Pgghg (Protein-glucosylgalactosylhydroxylysine glucosidase), Rattus norvegicus

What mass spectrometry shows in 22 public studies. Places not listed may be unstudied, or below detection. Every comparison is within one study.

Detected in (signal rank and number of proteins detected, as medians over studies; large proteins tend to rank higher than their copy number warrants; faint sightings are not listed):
* PC12 cells: rank 1100 of 3900 (1 study)
* Sertoli cells: rank 1300 of 4400 (1 study)
* bone marrow mesenchymal stromal cells: rank 2200 of 7300 (1 study)
* neurointermediate lobe of pituitary: rank 2100 of 7000 (1 study)
* INS-1E cells: rank 2800 of 10000 (1 study)
* cultured neuronal cells: rank 2300 of 6300 (1 study)
* NR8383 cells: rank 2300 of 6000 (1 study)
* lung: rank 2800 of 7600 (2 studies, 2600 to 3000)
* RCS cells: rank 1900 of 3400 (1 study)
* cardiac fibroblasts: rank 1700 of 2800 (1 study)
* frontal cortex: rank 3000 of 6700 (1 study)
* astrocytes: rank 2300 of 3700 (1 study)
* kidney: rank 3300 of 7300 (3 studies, 2700 to 4000)
* spinal cord: rank 3900 of 7100 (1 study)
* left atrium: rank 3500 of 5600 (1 study)
* INS-1 cells: rank 3400 of 5000 (1 study)
* right atrium: rank 3800 of 5700 (1 study)
* primitive heart tube: rank 4500 of 7100 (1 study)

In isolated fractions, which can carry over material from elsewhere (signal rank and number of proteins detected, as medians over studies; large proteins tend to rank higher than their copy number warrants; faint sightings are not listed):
* INS-1E cells, cytoplasm: rank 1400 of 6800 (1 study)

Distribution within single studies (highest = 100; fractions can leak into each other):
* microvascular fragment spheroids 100, angiotumoroids 48, tumor cell spheroids 36
* fractions of INS-1E cells: cytoplasm 100, whole 35, membranes 5, nucleus 2

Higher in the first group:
* NHE6 knockout vs wild type, in hippocampus of 8.5-month-old male rats: 1.3x (n=7)
* Tbx18 transduction vs GFP transduction, in neonatal rat ventricular myocytes in culture: 1.5x (n=5)
* Torin1 vs untreated, wild type, in rat RCS chondrosarcoma cells: 1.6x (n=4)

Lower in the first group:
* angiotumoroid (tumor cells plus microvascular fragments) vs microvascular fragment spheroid, in angiotumoroids of primary rat breast tumor cells co-cultured with adipose-derived microvascular fragments in low-attachment culture vs spheroids of rat adipose-derived microvascular fragments grown in low-attachment culture: 2x (n=4)

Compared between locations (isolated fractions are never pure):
* cardiac fibroblasts vs cardiomyocytes, in Rattus norvegicus: 1.6x higher (n=3)
* cytoplasm vs total lysate, in Rattus norvegicus INS-1E cells: 2.2x higher (n=3)
* membrane fraction vs total lysate, in Rattus norvegicus INS-1E cells: 8.2x lower (n=3)
* nucleus vs total lysate, in Rattus norvegicus INS-1E cells: 22x lower (n=3)
* left atrium vs left ventricle, in heart tissue of rats: 9x higher (n=3)
* right atrium vs right ventricle, in heart tissue of rats: 3.7x higher (n=3)
* testis vs kidney, in Rattus norvegicus: 3.2x lower (n=4)